**Glycine max LOX1.5, Linoleate 9S-lipoxygenase-4**

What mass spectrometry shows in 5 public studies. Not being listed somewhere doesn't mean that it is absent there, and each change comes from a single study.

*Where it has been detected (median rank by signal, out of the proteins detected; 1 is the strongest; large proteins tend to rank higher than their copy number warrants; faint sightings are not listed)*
  leaf  no. 77 of 1900 (3 studies, 6 to 170)
  seed  no. 1600 of 3500 (1 study)

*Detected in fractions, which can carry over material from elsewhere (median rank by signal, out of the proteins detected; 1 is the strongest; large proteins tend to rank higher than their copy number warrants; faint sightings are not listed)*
  root nodule, mitochondria  no. 440 of 2600 (1 study)

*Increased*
  first trifoliate leaves of soybean (Williams 82) seedlings grown hydroponically | low phosphate vs high phosphate | 1.9× (n=3)